**Tuba1a (Tubulin alpha-1A chain) in Rattus norvegicus [P68370]**

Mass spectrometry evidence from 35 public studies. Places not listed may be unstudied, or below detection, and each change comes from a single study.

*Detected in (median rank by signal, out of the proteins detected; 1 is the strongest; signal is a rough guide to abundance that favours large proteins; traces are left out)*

  neurointermediate lobe of pituitary: #7 of 7800 (1 study)
  brain: #7 of 3300 (5 studies, 2 to 310)
  visual cortex: #8 of 1900 (1 study)
  retina: #4 of 350 (1 study)
  INS-1E cells: #11 of 2500 (1 study)
  spinal cord: #19 of 4600 (2 studies, 6 to 32)
  hippocampus: #27 of 1900 (5 studies, 2 to 280)
  cerebellum molecular layer: #57 of 5100 (1 study)
  cerebellar white matter: #56 of 4900 (1 study)
  glomerulus: #68 of 6200 (1 study)
  cardiomyocyte-neuron co-culture: #44 of 2500 (1 study)
  kidney tubules: #91 of 5900 (1 study)
  biotube graft: #50 of 1600 (1 study)
  kidney: #110 of 7300 (3 studies, 57 to 5500)
  tendon: #19 of 220 (1 study)
  ovary: #160 of 2400 (1 study)
  heart: #250 of 4400 (5 studies, 170 to 650)
  astrocytes: #390 of 3700 (1 study)
  PC12 cells: #810 of 3600 (1 study)
  heart ventricle: #1000 of 2100 (1 study)

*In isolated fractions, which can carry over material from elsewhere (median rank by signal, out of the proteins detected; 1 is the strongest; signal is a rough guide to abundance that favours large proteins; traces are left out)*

  cultured neurons, membranes: #1 of 2300 (1 study)
  prefrontal cortex, synaptosomes: #8 of 1800 (1 study)
  spermatids, manchette: #52 of 1700 (1 study)
  L6 myoblasts, membranes: #1600 of 6200 (1 study)

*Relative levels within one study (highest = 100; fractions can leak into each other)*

  brain 100, testis 30, kidney 13, liver 7

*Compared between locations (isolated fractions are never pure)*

  Rattus norvegicus brain; synaptic vesicle fraction vs synaptosome fraction: 6× lower (n=3)
  Rattus norvegicus; brain vs liver: 12× higher (n=3)
  Rattus norvegicus; kidney vs liver: 1.6× higher (n=3)
  Rattus norvegicus; testis vs liver: 3.5× higher (n=3)